## Rattus norvegicus LOC100911550, B1H230_RAT Map2k3 protein

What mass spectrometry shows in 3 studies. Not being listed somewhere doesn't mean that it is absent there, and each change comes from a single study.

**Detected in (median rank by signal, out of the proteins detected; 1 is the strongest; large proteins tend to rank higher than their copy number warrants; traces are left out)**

  cardiomyocytes; no. 1800 of 5500 (1 study)
  R28 cells; no. 2600 of 4200 (1 study)
  neurointermediate lobe of pituitary; no. 4200 of 7800 (1 study)